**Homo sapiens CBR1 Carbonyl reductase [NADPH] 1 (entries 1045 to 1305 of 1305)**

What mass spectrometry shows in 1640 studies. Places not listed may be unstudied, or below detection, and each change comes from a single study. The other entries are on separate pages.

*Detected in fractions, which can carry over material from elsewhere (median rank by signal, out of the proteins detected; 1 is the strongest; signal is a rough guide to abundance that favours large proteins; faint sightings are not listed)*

- iPSC-derived astrocytes, culture medium [rank 630 of 3100 (1 study)]
- iPSC-derived astrocytes, extracellular vesicles (Homo sapiens with JC polyomavirus) [rank 680 of 3600 (1 study)]
- AMO-1 cells, cell surface [rank 530 of 2200 (1 study)]
- Caco-2 cells, extracellular vesicles [rank 470 of 1700 (1 study)]
- HEK293T cells, FUS droplets [rank 570 of 2400 (1 study)]
- WI-26 fibroblasts, culture medium [rank 520 of 2000 (1 study)]
- colorectal cancer cell lines, culture medium [rank 750 of 4100 (1 study)]
- mesenchymal stromal cells, extracellular vesicles [rank 550 of 2200 (1 study)]
- kidney tubulointerstitium, cellular fraction [rank 540 of 2000 (1 study)]
- MCF10A cells, extracellular vesicles [rank 560 of 2100 (1 study)]
- MOLM-13 cells, mitochondria [rank 590 of 2100 (1 study)]
- blood plasma, depleted of abundant proteins [rank 580 of 2000 (2 studies, 290 to 870)]
- HS-5 cells, culture medium [rank 570 of 1900 (1 study)]
- metastatic melanoma tissue, extracellular vesicles [rank 1000 of 6000 (1 study)]
- Man-13 embryonic stem cells, culture medium [rank 640 of 2300 (1 study)]
- umbilical vein endothelial cells, mitochondria (Homo sapiens with Acinetobacter baumannii) [rank 670 of 2600 (1 study)]
- iPSC-derived cortical neurons, insoluble fraction [rank 760 of 3200 (1 study)]
- fetal cortex cerebroids, soluble ECM fraction [rank 750 of 2800 (1 study)]
- HEK293 cells, nucleoplasm [rank 870 of 3700 (2 studies, 750 to 1000)]
- MDA-MB-231 cells, membranes [rank 950 of 4300 (1 study)]
- MDS-L cells, nucleus [rank 720 of 2400 (1 study)]
- plasma cells, cell surface [rank 870 of 3500 (1 study)]
- A549 cells, late endosomes (Homo sapiens with Influenza A virus) [rank 1300 of 7200 (1 study)]
- SH-SY5Y cells, mitochondria [rank 800 of 3000 (1 study)]
- induced pluripotent stem cells, mitochondria-enriched membranes [rank 860 of 3300 (1 study)]
- NBL-S cells, plasma membrane [rank 1000 of 4800 (1 study)]
- ascites, extracellular vesicles [rank 820 of 2900 (1 study)]
- ASC52telo cells, extracellular vesicles [rank 920 of 3700 (1 study)]
- fibroblasts, mitochondria-enriched membranes [rank 840 of 3100 (1 study)]
- 16HBE14o- cells, microvesicles [rank 980 of 3800 (1 study)]
- kidney organoids, cellular fraction [rank 1100 of 4100 (1 study)]
- A549 cells, early endosomes (Homo sapiens with Influenza A virus) [rank 1500 of 7400 (1 study)]
- HEK293T cells, microsomes [rank 1400 of 6400 (1 study)]
- HEK293 cells, mitochondria [rank 1300 of 5600 (2 studies, 1100 to 1500)]
- neuroblastoma xenograft, plasma membrane [rank 1200 of 4300 (1 study)]
- angular gyrus, sarkosyl-insoluble fraction [rank 1700 of 7500 (1 study)]

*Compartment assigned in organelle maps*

- cytosol [U2OS cells, Flp-In 293 cells, SGBS adipocytes, SGBS preadipocytes, THP-1 cells, iNeurons, HaCaT cells, iPSC-CMs, CFBE41o- cells, A549 cells]

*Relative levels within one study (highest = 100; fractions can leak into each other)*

- thyroid cancer cells 100, prostate cancer cell lines 91, pleura cancer cell lines 77, skin cancer cell lines 75, down to upper aerodigestive tract cancer cell lines 28
- SK-BR-3 cells 100, HCC1569 cells 59, BT-549 cells 57, LCC2 cells 52, down to HCC1954 cells 21
- HCC1419 cells 100, BT-20 cells 82, T47D cells 77, MDA-MB-157 cells 69, down to CAL-51 cells 34
- induced pluripotent stem cells 100, cortical neurons 13, neural progenitor cells 7
- hepatocytes 100, liver sinusoidal endothelial cells 13, Kupffer cells 9, hepatic stellate cells 9
- foreskin fibroblasts 100, induced pluripotent stem cells 76, embryoid bodies 35
- foreskin fibroblasts 100, embryonic stem cells 66, embryoid bodies 58
- Caki-2 cells 100, A-498 cells 67, ECRF24 cells 22, ACHN cells 16, down to Caki-1 cells 1
- epidermis 100, subcutis 27, dermis 18, stratum corneum 10
- MM6 cells 100, Mono-Mac-6 cells 100, MM1 cells 94, MOLM-13 cells 65, down to Kasumi-1 cells 1
- G-361 cells 100, SK-MEL-3 cells 82, RPMI-7951 cells 66, SH-4 cells 66, down to A375 cells 50
- NALM-16 cells 100, COG-LL-355h cells 96, COG-LL-394h cells 79, MHH-CALL-3 cells 76, down to 697 cells 9
- TT cells 100, COR-L24 cells 24, SU.86.86 cells 18, KYSE-270 cells 16
- foreskin fibroblasts 100, embryonic stem cells 44, 2102Ep cells 22
- NUGC cells 100, HFE cells 46, MKN cells 37
- fractions of trophectoderm stem cells: whole 100, extracellular vesicles 99, nanovesicles 23
- CAL-33 cells 100, SK-N-AS cells 75, HEK293T cells 61, Jurkat cells 1
- RPE1 cells 100, HEK293T cells 68, U2OS cells 48, HCT116 cells 5
- HuH-1 cells 100, SNU-387 cells 47, PLC/PRF/5 cells 40, SNU-182 cells 24, down to Huh7 cells 6
- NCI-H2030 cells 100, SK-MEL-2 cells 76, MCF7 cells 46, NCI-H1975 cells 46, down to K562 cells 10
- lung cancer cell lines culture medium 100, pancreatic cancer cell lines culture medium 90, cancer-associated fibroblasts culture medium 71, colorectal cancer cell lines culture medium 57
- SW1990 cells 100, AsPC-1 cells 86, MIA PaCa-2 cells 83, Panc 10.05 cells 56, down to HPAC cells 28
- RKO cells 100, GAMG cells 87, HEK293 cells 78, A549 cells 74, down to Jurkat cells 4
- HuH-1 cells 100, SNU-387 cells 46, PLC/PRF/5 cells 40, SNU-182 cells 24, down to Huh7 cells 6
- NCI-H1437 cells culture medium 100, NCI-H1975 cells culture medium 44, NCI-H23 cells culture medium 37
- GIN8 cells 100, GIN28 cells 56, GIN31 cells 35, astrocytes 16
- GIN28 cells membranes 100, GIN8 cells membranes 99, GIN31 cells membranes 57, astrocytes membranes 48
- pancreatic stellate cells 100, PANC-1 and stellate cell co-culture 68, PANC-1 cells 41
- pancreatic stellate cells 100, PANC-1 and stellate cell co-culture 38, PANC-1 cells 22
- SK-OV-3 cells 100, CaOV3 cells 71, KURAMOCHI cells 27, NIH:OVCAR-3 cells 27, down to OVSAHO cells 17
- red blood cells 100, reticulocytes 43, bone marrow reticulocytes 28
- fractions of neural stem cells: cytosol 100, whole 87, nucleus 26
- NOMO-1 cells 100, MOLM-16 cells 41, K562 cells 34
- terminal ileum 100, proximal colon 16, distal colon 14
- fractions of HEK293T cells: whole 100, microsomes 84, REEP5-positive ER membrane vesicles 55
- fractions of aorta: heparin cation exchange peak 100, whole extract 84, anion exchange late peak 50

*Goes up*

- human 22Rv1 prostate cancer cells; PeS-9 (4 µM, 48 h) vs DMSO vehicle: 1.9-fold (n=3)
- chromatin fraction of human BLaER1 cells; 24 h after induction vs uninduced, both DMSO vehicle: 1.6-fold (n=3)
- large extracellular vesicles isolated from blood plasma of healthy adults; 7 days storage vs immediate processing, citrate tube: 6-fold (n=3)
- high-abundance-protein-depleted serum from adult humans; COVID-19 patients vs healthy controls: 1.4-fold (n=7)
- human Calu-3 cells; SARS-CoV-2 infection (24 h) vs mock: 2-fold (n=3)
- cerebrospinal fluid from human donors; 0.1% blood spike-in vs no blood: 1.8-fold (n=4)
- cerebrospinal fluid from human patients; subarachnoid hemorrhage vs control: 1.5-fold (n=4)
- human neocortex-derived neuroepithelial stem cell cultures; 30 days of differentiation vs undifferentiated stem cells: 2.6-fold (n=3)
- human neocortex-derived neuroepithelial stem cell cultures; 60 days of differentiation vs undifferentiated stem cells: 3.4-fold (n=3)
- human neocortex-derived neuroepithelial stem cell cultures; 90 days of differentiation vs undifferentiated stem cells: 5.2-fold (n=3)
- human neocortex-derived neuroepithelial stem cell cultures; 120 days of differentiation vs undifferentiated stem cells: 3.8-fold (n=2)
- patient-derived GNS166 glioma stem cells; 5 µM DDI199 (48 h) vs untreated: 2.4-fold (n=3)
- patient-derived GNS166 glioma stem cells cultured as adherent neural stem cell cultures; 5 µM FRB44 vs untreated: 2-fold (n=4)
- patient-derived GNS166 glioma stem cells cultured as adherent neural stem cell cultures; 5 µM FRB56 vs untreated: 2.1-fold (n=4)
- culture medium of human HaCaT keratinocytes; V8 protease (24 h) vs vehicle control: 2.4-fold (n=5)
- human HAP1 cells; USP18 knockout vs wild type, both treated with IFN: 1.5-fold (n=3)
- human HAP1 cells; IFNα2a vs untreated, in USP18 knockout: 1.8-fold (n=3)
- human HCC827 lung adenocarcinoma cells; gefitinib-resistant HCC827/GR vs parental HCC827: 2.4-fold (n=3)
- extracellular vesicles from human HEK-293T cells; TSPAN2 overexpression vs CD63 overexpression: 1.5-fold (n=3)
- human HEK293T cells; MG132 vs DMSO in cysteine-free medium: 2.2-fold (n=4)
- human HEK293T cells; MLN4924 vs DMSO in cysteine-free medium: 1.6-fold (n=4)
- human Hep3B hepatoma cells with endogenous PNPLA3 (HiBiT-tagged); PNPLA3-I148M vs wild-type PNPLA3, both treated with oleic acid for 16 h: 1.4-fold (n=8)
- human induced pluripotent stem cells undergoing hepatogenic differentiation; day 20 of HC3X differentiation vs day 0 undifferentiated: 2-fold (n=4)
- immature hepatocytes (day 16 of differentiation) derived from human embryonic stem cells; HNF4A DNA-binding domain deletion vs wild type, at day 16: 1.7-fold (n=4)
- human HL-60 acute myeloid leukemia cells; venetoclax-azacitidine resistant subline vs parental: 1.6-fold (n=4)
- human HL-60 clone 15 cells; sodium butyrate plus IL-5 (5 days) vs undifferentiated: 1.5-fold (n=4)
- human HT-1080 cells; PSTK knockout vs wild type: 2-fold (n=5)
- human HT-1080 cells; PSTK knockout vs wild type, both treated with BSO: 2.1-fold (n=5)
- human IMR-32 neuroblastoma cells stably transduced with shRNA lentivirus; PHLDA1 silencing vs control shRNA: 1.6-fold (n=5)
- proliferative early-passage human IMR90 lung fibroblasts; Inflachromene (5 days) vs untreated: 2-fold (n=3)
- human Ff-I01 iPSCs differentiated into hepatocyte-like cells in 2D culture; day 4 of differentiation vs day 0 iPSCs: 3.3-fold (n=2)
- human jejunal enteroids derived from adult stem cells; basal-out suspension culture vs Matrigel culture, both in differentiation medium for 6 days: 2.8-fold (n=4)
- human jejunal enteroids derived from adult stem cells; apical-out suspension culture vs Matrigel culture, both in differentiation medium for 6 days: 10-fold (n=4)
- human K562 chronic myeloid leukemia cells and their imatinib-resistant derivative ImR; imatinib-resistant ImR vs parental K562, both drug-free: 1.4-fold (n=4)
- kidney organoids differentiated from human induced pluripotent stem cells; day 34 vs day 22 of differentiation: 1.9-fold (n=3)
- fresh-frozen tumour tissue from patients with liver or bile duct cancers; hepatocellular carcinoma vs intrahepatic cholangiocarcinoma on normal liver: 4.9-fold (n=6)
- monocyte-derived myeloid cells from healthy human blood donors vs monocytes from healthy human blood donors; M1 macrophages vs monocytes: 1.7-fold (n=3)
- monocyte-derived myeloid cells from healthy human blood donors vs monocytes from healthy human blood donors; M2 macrophages vs monocytes: 1.7-fold (n=3)
- human MCF7 breast cancer cells; long-term estrogen-deprived (LTED) vs parental, both serum-starved and unstimulated: 1.9-fold (n=3)
- human MCF7 breast cancer cells; long-term estrogen-deprived (LTED) cells in their own estrogen-free medium vs parental cells in normal medium: 2-fold (n=3)
- human MCF7 breast cancer cells; long-term estrogen deprivation vs parental regular medium: 1.9-fold (n=3)
- human MDA-MB-231 breast cancer cells; palbociclib (7 days) vs DMSO, in serum-containing medium: 1.4-fold (n=2)
- human MDA-MB-231 breast cancer cells; palbociclib (7 days) vs DMSO, serum-free medium for the last 24 h: 1.5-fold (n=3)
- serum-free culture medium of human MDA-MB-231 breast cancer cells; palbociclib (7 days) vs DMSO: 1.4-fold (n=3)
- hSYN1::dTomato-positive cells FACS-sorted from telencephalic organoids grown from human H9 dual reporter stem cells; day 120 vs day 40 in hSYN1::dTomato+ neurons: 1.5-fold (n=3)
- neutrophil extracellular traps released by human blood neutrophils; PAR2 agonist AC 264613 (100 µM, 3 h) vs untreated: 8.5-fold (n=3)
- formalin-fixed paraffin-embedded pancreas tissue from people; acinar cell carcinoma vs normal: 1.5-fold (n=9)
- human PC3 prostate cancer cells vs human RWPE-1 benign prostate epithelial cells; PC3 prostate cancer cells vs benign RWPE-1 cells, both in MEM: 1.8-fold (n=3)
- single human PC3 prostate cancer cells; cisplatin-induced drug-resistant cells vs parental: 1.7-fold (n=72)
- human RD embryonal rhabdomyosarcoma cells; STAU1 knockdown vs control: 1.6-fold (n=3)
- human erythrocytes isolated from peripheral blood vs human circulating reticulocytes isolated from peripheral blood; erythrocytes vs circulating reticulocytes: 2.3-fold (n=4)
- human ReNcell neural stem cells differentiated into neurons; day 8 vs day 0 of neuronal induction, 2D culture: 1.8-fold (n=2)
- human ReNcell neural stem cells differentiated into neurons; day 18 vs day 0 of neuronal induction, 2D culture: 2.5-fold (n=2)
- human ReNcell neural stem cells differentiated into neurons; day 8 vs day 0 of neuronal induction, 3D culture: 1.5-fold (n=2)
- human ReNcell neural stem cells differentiated into neurons; day 18 vs day 0 of neuronal induction, 3D culture: 1.6-fold (n=2)
- human SH-SY5Y neuroblastoma cells; FT671 vs DMSO, undifferentiated: 1.5-fold (n=3)
- human SUM159 breast cancer cells; MZ1-resistant vs parental: 1.7-fold (n=4)
- laser-microdissected grey matter of temporal cortex from human post-mortem brain; semantic dementia vs non-demented controls: 2.4-fold (n=22)
- post-mortem middle temporal lobe grey matter from human donors; early-onset Alzheimer's disease vs age-matched cognitively unimpaired younger controls: 1.9-fold (n=11)
- post-mortem middle temporal lobe grey matter from human donors; late-onset Alzheimer's disease vs age-matched cognitively unimpaired older controls: 1.7-fold (n=31)
- tissue-engineered human veins; reconditioning with whole blood vs decellularized: 4-fold (n=15)

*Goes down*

- human 22Rv1 prostate cancer cells vs human RWPE-1 benign prostate epithelial cells; 22Rv1 prostate cancer cells vs benign RWPE-1 cells, both in MEM: 2.3-fold (n=3)
- adrenal gland tissue from children; adrenocortical tumour vs normal adrenal tissue: 1.6-fold (n=32)
- extracellular vesicles isolated from human amniotic fluid; term vs second trimester gestation: 2-fold (n=6)
- ascending colon biopsies from pediatric patients; Crohn's disease affected area vs control: 1.7-fold (n=32)
- primary B cells isolated from human peripheral blood and cultured; EBV infection (4 days) vs uninfected: 1.5-fold (n=3)
- primary B cells isolated from human peripheral blood and cultured; EBV infection (7 days) vs uninfected: 1.4-fold (n=3)
- primary B cells isolated from human peripheral blood and cultured; EBV infection (14 days) vs uninfected: 1.8-fold (n=3)
- primary B cells isolated from human peripheral blood and cultured; EBV infection (28 days) vs uninfected: 2.1-fold (n=3)
- human bone marrow reticulocytes vs human circulating reticulocytes isolated from peripheral blood; bone marrow (immature) reticulocytes vs circulating reticulocytes: 1.5-fold (n=4)
- human C3A hepatocellular carcinoma cells; 3D culture vs 2D culture: 2.1-fold (n=3)
- human cerebral organoids derived from stem cells; day 25 vs day 0 of differentiation: 1.3-fold (n=4)
- human cerebral organoids derived from stem cells; day 43 vs day 0 of differentiation: 1.3-fold (n=4)
- 10-week cortical organoids differentiated from human induced pluripotent stem cells vs human induced pluripotent stem cells (UCLiOO017-A-1 line); cortical organoids (IDMA medium) vs undifferentiated iPSCs: 1.6-fold (n=3)
- 10-week cortical organoids differentiated from human induced pluripotent stem cells vs human induced pluripotent stem cells (UCLiOO017-A-1 line); cortical organoids (BrainPhys medium) vs undifferentiated iPSCs: 2.2-fold (n=3)
- embryoid bodies differentiated from human hi12 iPSCs vs human hi12 induced pluripotent stem cells; embryoid bodies vs iPSCs: 2.2-fold (n=3)
- primary normal human epidermal keratinocytes (NHEK) expanded in culture; UVA irradiation (7 days) vs unirradiated: 1.6-fold (n=3)
- pan-cytokeratin-positive keratinocytes laser-microdissected from FFPE skin biopsies of people; toxic epidermal necrolysis vs healthy skin: 1.6-fold (n=5)
- esophageal biopsies from people; active eosinophilic esophagitis vs controls without active disease: 1.5-fold (n=15)
- frontal cortex tissue homogenates from human donors; cerebral amyloid angiopathy vs non-demented controls (Braak 0-3): 1.5-fold (n=5)
- human HEK293T cells; cPDS vs untreated: 1.5-fold (n=5)
- human hematopoietic stem cells cultured ex vivo; day 11 vs day 7 of culture: 1.9-fold (n=4)
- human induced pluripotent stem cells undergoing hepatogenic differentiation; day 12 of hepatogenic differentiation vs day 0 undifferentiated: 3.6-fold (n=4)
- human HFF-1 foreskin fibroblasts; HCMV infection (72 h) vs mock, in wild-type cells: 1.5-fold (n=4)
- human HFFF-TERT fibroblasts; MG132 (from 2 h after infection) vs no MG132, in vaccinia virus infection at 12 h: 1.3-fold (n=3)
- ileal biopsies from patients with Crohn's disease; ulcer edge vs paired non-involved tissue: 1.8-fold (n=8)
- human hiPSC-derived Ngn2-induced neurons vs human hiPSCs; Ngn2-induced neurons (18 days) vs hiPSCs: 2.3-fold (n=2)
- human iPSC-derived NGN2-induced glutamatergic neurons; differentiation time point 10 vs time point 1: 2.9-fold (n=2)
- H9 human embryonic stem cells differentiating into induced neurons by NGN2 induction; day 1 vs day 0 of neuronal differentiation: 1.9-fold (n=2)
- H9 human embryonic stem cells differentiating into induced neurons by NGN2 induction; day 2 vs day 0 of neuronal differentiation: 2.7-fold (n=2)
- H9 human embryonic stem cells differentiating into induced neurons by NGN2 induction; day 4 vs day 0 of neuronal differentiation: 3.4-fold (n=2)
- H9 human embryonic stem cells differentiating into induced neurons by NGN2 induction; day 6 vs day 0 of neuronal differentiation: 3.8-fold (n=2); this study has 3 more such comparisons
- human iPSC-derived NGN2-induced glial-free excitatory neurons (igNeurons) differentiated from iPSCs; 9 days of differentiation vs undifferentiated iPSCs: 2.1-fold (n=3)
- human iPSC-derived cells carrying doxycycline-inducible NGN2, cultured feeder-free; day 7 of neuronal induction vs undifferentiated iPSCs: 2.2-fold (n=3)
- human iPSC-derived cells carrying doxycycline-inducible NGN2, cultured feeder-free; day 14 of neuronal induction vs undifferentiated iPSCs: 2.7-fold (n=3)
- human induced pluripotent stem cells 201B7 vs human dermal fibroblasts HDF1388 in culture; iPSC 201B7 vs parental dermal fibroblasts: 2.1-fold (n=3)
- infrarenal abdominal aorta tissue from human adults; aneurysm tissue without thrombus vs control aorta: 2.9-fold (n=5)
- human iPSC-derived cardiomyocytes; day 60 vs day 5 of maturation, wild type: 2.7-fold (n=3)
- human iPSC-derived cardiomyocytes; day 60 vs day 5 of maturation, cTnC D65A mutant: 2.9-fold (n=3)
- human KOLF2.1J iPSCs differentiated into neurons in culture; day 3 of neuronal differentiation vs undifferentiated iPSCs: 2.5-fold (n=5)
- human KOLF2.1J iPSCs differentiated into neurons in culture; day 7 of neuronal differentiation vs undifferentiated iPSCs: 2.9-fold (n=5)
- human KOLF2.1J iPSCs differentiated into neurons in culture; day 10 of neuronal differentiation vs undifferentiated iPSCs: 2.4-fold (n=5)
- human KOLF2.1J iPSCs differentiated into neurons in culture; day 14 of neuronal differentiation vs undifferentiated iPSCs: 2.4-fold (n=5); this study has 2 more such comparisons
- human NGN3-inducible iPSC-derived neurons (NGN3m line) differentiated in culture; day 3 vs day 0 of doxycycline-induced NGN3 differentiation: 1.6-fold (n=3)
- human NGN3-inducible iPSC-derived neurons (NGN3m line) differentiated in culture; day 5 vs day 0 of doxycycline-induced NGN3 differentiation: 2.3-fold (n=3)
- human Ff-I01 iPSCs differentiated into hepatocyte-like cells in 2D culture; day 9 of differentiation vs day 0 iPSCs: 1.5-fold (n=3)
- human Ff-I01 iPSCs differentiated into hepatocyte-like cells in 2D culture; day 11 of differentiation vs day 0 iPSCs: 2.5-fold (n=3)
- human Ff-I01 iPSCs differentiated into hepatocyte-like cells in 2D culture; day 13 of differentiation vs day 0 iPSCs: 3.8-fold (n=3)
- human Ff-I01 iPSCs differentiated into hepatocyte-like cells in 2D culture; day 17 of differentiation vs day 0 iPSCs: 4.9-fold (n=2)
- human Ff-I01 iPSCs differentiated into hepatocyte-like cells in 2D culture; day 21 of differentiation vs day 0 iPSCs: 1.8-fold (n=3)
- immortalized human KM155C25 skeletal muscle satellite cells; differentiation day 3 (72 h) vs proliferating myoblasts (day -1): 1.5-fold (n=3)
- immortalized human KM155C25 skeletal muscle satellite cells; differentiation day 4 (96 h) vs proliferating myoblasts (day -1): 1.6-fold (n=3)
- liver tissue from patients with hepatocellular carcinoma; hepatocellular carcinoma tumor vs adjacent non-tumor tissue: 2-fold (n=124)
- formalin-fixed paraffin-embedded liver tissue from patients with hepatocellular carcinoma; lymphocyte-rich hepatocellular carcinoma vs adjacent normal tissue: 1.9-fold (n=13)
- immune cell-depleted cell pellets (tumor, hepatocyte and stromal cells) from liver tissue of patients with hepatocellular carcinoma; hepatocellular carcinoma tumor vs adjacent non-tumorous liver: 1.9-fold (n=29)
- RIPA-soluble protein fraction of human liver tissue; severe alcohol-related hepatitis vs healthy liver: 2.3-fold (n=11)
- RIPA-soluble protein fraction of human liver tissue; severe alcohol-related hepatitis vs alcohol-related cirrhosis: 1.5-fold (n=12)
- RIPA-insoluble protein fraction of human liver tissue; severe alcohol-related hepatitis vs healthy liver: 2.4-fold (n=11)
- RIPA-insoluble protein fraction of human liver tissue; severe alcohol-related hepatitis vs alcohol-related cirrhosis: 1.6-fold (n=11)
- human LNCaP prostate cancer cells vs human RWPE-1 benign prostate epithelial cells; LNCaP prostate cancer cells vs benign RWPE-1 cells, both in MEM: 2.8-fold (n=3)
- early-stage non-small cell lung cancer tumours; large cell neuroendocrine carcinoma vs adenocarcinoma: 1.5-fold (n=10)
- FACS-sorted green-labelled human M1B26 cells (transformed MCF10A derivative) vs FACS-sorted red-labelled human MCF10A breast epithelial cells; transformed M1B26 cells vs MCF10A cells: 1.9-fold (n=5)
- human iPSC-derived patterned motor neurons; differentiation time point 10 vs time point 1: 3.3-fold (n=2)
- primary human myotubes differentiated in culture from skeletal muscle myoblasts in serum-free medium; IGF1 supplementation vs none, day 3 of differentiation: 1.5-fold (n=4)
- neural progenitor cells differentiated from human induced pluripotent stem cells vs human induced pluripotent stem cells; neural progenitor cells vs pluripotent stem cells: 9.6-fold (n=6)
- 3D neural stem cell spheroids derived from human SBAD2 iPSCs by neural induction vs human SBAD2 induced pluripotent stem cells; day 21 neural stem cells vs day 0 iPSCs: 8.3-fold (n=5)
- laser-microdissected cells from formalin-fixed prostate tissue of a patient with signet ring cell carcinoma; signet ring carcinoma cells vs non-cancerous epithelial cells: 1.7-fold (n=3)
- normal skin tissue adjacent to keloid scars from patients; keloid scar vs adjacent normal skin: 2.6-fold (n=6)
- full-thickness skin biopsies from leg wounds of healthy older adults; 2 days after wounding vs 1 day after wounding: 1.4-fold (n=14)
- full-thickness skin biopsies from leg wounds of healthy older adults; 7 days after wounding vs 1 day after wounding: 1.6-fold (n=14)
- human pluripotent stem cells differentiating into cerebral organoids; 4 days vs 0 min of differentiation: 1.4-fold (n=4)
- human pluripotent stem cells differentiating into cerebral organoids; 8 days vs 0 min of differentiation: 1.4-fold (n=4)

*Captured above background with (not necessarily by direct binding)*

- anti-FLAG pull-downs from human 293 cells transfected with FLAG-AK2 vs anti-FLAG pull-downs from human 293 cells transfected with empty vector; FLAG-AK2 pull-down vs empty vector pull-down, both SDA crosslinked in cells: 3.7-fold (n=3)
- anti-HA pull-downs from human A549 cells expressing HA-tagged viral proteins; HA-SARS-CoV-2 ORF3 pull-down vs control pull-down: 5.4-fold (n=4)
- anti-HA pull-downs from human A549 cells expressing HA-tagged viral proteins; HA-SARS-CoV ORF3b pull-down vs control pull-down: quantified only in SARS ORF3b (n=4)
- surface-biotinylated proteins from immortalized human astrocyte cell line; biotin-labelled surface pull-down vs no-biotin control: quantified only in Astro biotin (n=3)
- streptavidin pull-downs of BioID-labelled proteins from human Flp-In T-REx 293 cells; UXT BioID vs EGFP BioID, starvation: quantified only in UXT starved (n=3)
- BioID proximity-labeling pull-downs from human Flp-In T-REx 293 cells; BirA-ADAR1 p110 EAA mutant vs BirA-GFP, untreated: quantified only in p110 EAA untreated (n=3)
- anti-AGT immunoprecipitates from human HEK293 cells; AGT-Mi-expressing cells vs untransfected cells, anti-AGT pull-down: 2.2-fold (n=3)
- anti-FLAG pull-downs from human HEK293T cells expressing Flag-CDR1 vs anti-FLAG pull-downs from parental human HEK293T cells; Flag-CDR1 pull-down vs parental cell pull-down: 2.4-fold (n=3)
- streptavidin-bead pull-downs from human HEK293T cell lysate; chromatosome (unmodified H1.2) pull-down vs empty beads: 15-fold (n=3)
- anti-HA pull-downs from human HEK293T AIFM1 knockout cells; AIFM1-HA pull-down vs mock: 2.1-fold (n=4)
- anti-FLAG pull-downs from human HEK293T cells; NUDT5 Y74F-3xFlag pull-down vs untagged control pull-down: 2.6-fold (n=3, technical repeats)
- streptavidin pull-downs of cell-surface proximity-labelled human MEL562 melanoma cells; TLR7 probe vs IgG control: 5.7-fold (n=3)
- anti-MFN2 immunoprecipitations from human MShef11 embryonic stem cells vs anti-IgG control immunoprecipitations from human MShef11 embryonic stem cells; MFN2 pull-down vs IgG control pull-down, in wild-type cells: 2.6-fold (n=3)
- surface-biotinylated proteins from human NCH82 glioblastoma cells; biotin-labelled surface pull-down vs no-biotin control: quantified only in NCH82 biotin (n=3)
- streptavidin pull-downs from patient-derived glioblastoma culture U3017MG; endocytosed biotinylated capture vs control capture, hypoxia: 6.3-fold (n=3)
- anti-HA pull-downs from human SH-SY5Y neuroblastoma cell lysates; HA-Ub-PA probe pull-down vs no-probe control: 2.3-fold (n=2)
- BioID proximity-labelled proteins from human T-REx HEK293 cells; NS4B BioID vs negative control: 3.8-fold (n=4)
- anti-GFP nanobody pull-downs from nuclear extracts of human U2OS cells; YFP-PML pull-down vs wild-type control pull-down, both untreated: quantified only in YFP-PML untreated (n=4)

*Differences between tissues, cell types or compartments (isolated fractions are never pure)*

- Homo sapiens; embryonal carcinoma cells vs foreskin fibroblasts: 4.2-fold lower (n=3)
- Homo sapiens CD4+ T cells; nucleus vs cytosol, resting cells: 6.2-fold lower (n=3)
- Homo sapiens CD4+ T cells; membrane/organelle fraction vs cytosol, resting cells: 4.1-fold lower (n=3)
- cortical brain tissue of healthy adult humans; isolated cerebral vessels vs bulk cortical tissue: 21-fold lower (n=4)
- Homo sapiens cerebrospinal fluid; extracellular vesicles vs input CSF: 3.7-fold higher (n=2, technical repeats)
- Homo sapiens cultured cells; nucleus vs cytoplasm in mock-infected cells: 3.8-fold lower (n=4)
- conditioned medium of human DiFi colorectal cancer cells; supermeres vs extracellular vesicle pellet, 3D culture: 6.9-fold lower (n=3)
- Homo sapiens; embryonic stem cells vs foreskin fibroblasts: 2.2-fold lower (n=3)
- Homo sapiens; fibroblasts vs iPSCs: 1.3-fold higher (n=3)
- Homo sapiens; foreskin fibroblasts vs H9 embryonic stem cells: 1.5-fold higher (n=3)
- Homo sapiens foreskin fibroblasts; nuclear vs cytoplasmic fraction, mock-infected: 6.9-fold lower (n=3)
- Homo sapiens; tumor cell regions vs cancer-associated fibroblast regions: 1.7-fold lower (n=3)
- Homo sapiens; HCT116 vs HCT15 cells, both with BSA vehicle: 55-fold lower (n=6)
- Homo sapiens HEK293F cells; nuclear fraction vs cytoplasmic fraction: 13-fold lower (n=4)
- Homo sapiens; hepatic stellate cells vs hepatocytes: 9.3-fold lower (n=3)
- Homo sapiens; HepG2 cells vs PH5CH hepatocytes: 2.4-fold lower (n=3)
- Homo sapiens; HT-29 cells vs iPSCs: 1.3-fold higher (n=3)
- Homo sapiens; Huh-7 Lunet hepatoma cells vs HEK293 cells: 1.9-fold lower (n=4)
- Homo sapiens iPSC-derived cortical neurons; neurites vs somata, wild-type ZNF804A: 1.9-fold higher (n=5)
- Homo sapiens; KURAMOCHI vs OVSAHO cells: 1.6-fold higher (n=6)
- Homo sapiens; KURAMOCHI vs CAOV3 cells: 2.6-fold lower (n=6)
- Homo sapiens; liver sinusoidal endothelial cells vs hepatocytes: 7.3-fold lower (n=3)
- human neural stem cells; nucleus vs whole cell input: 3.3-fold lower (n=4)
- human neural stem cells; nucleus vs cytosol: 3.9-fold lower (n=4)
- Homo sapiens prefrontal cortex; large EVs vs small EVs, both from non-demented controls: 3.7-fold higher (n=3, technical repeats)
- Homo sapiens; RKO cells vs iPSCs: 1.3-fold higher (n=3)
- Homo sapiens; SCC-25 cells vs HSC-6 cells: 4.4-fold higher (n=3)
- formalin-fixed paraffin-embedded mid-gestation human fetal brain tissue (14-16 gestational weeks); spinal cord vs cerebral cortex: 2.5-fold higher (n=6)
- Homo sapiens; fibroblast-like synoviocytes vs mesenchymal stromal cells: 1.9-fold higher (n=5)
- Homo sapiens white matter; purified myelin vs white matter homogenate: 2.3-fold lower (n=2)
- laser-microdissected formalin-fixed post-mortem human brain tissue; white matter vs cortex in control brain: 4.3-fold higher (n=3)

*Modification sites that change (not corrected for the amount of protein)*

- K148 acetylation (P16152): human HAP1 cells; HDAC3 knockout with catalytically inactive HDAC3 vs wild type: 1.9-fold lower (n=3)
- S151 phosphorylation (P16152): human retinal pigment epithelial cells; USP7 inhibitor (2 h) vs untreated: 1.4-fold lower (n=3)
- S151 phosphorylation (P16152): human retinal pigment epithelial cells; USP7 inhibitor (4 h) vs untreated: 1.6-fold lower (n=2)
- S151 phosphorylation (P16152): human retinal pigment epithelial cells; okadaic acid vs untreated: 1.3-fold lower (n=3)
- S151 phosphorylation (P16152): human skin-derived mast cells cultured from skin; SCF (30 min) vs untreated: 2.2-fold lower (n=3)
- S151 phosphorylation (P16152): human skin-derived mast cells cultured from foreskin tissue; SCF (30 min) vs untreated: 2.2-fold lower (n=3)
- S56 phosphorylation (P16152): human pancreatic islets from an organ donor; GLP-1 (100 nM) vs buffer with 10 mM glucose: 2.4-fold higher (n=4)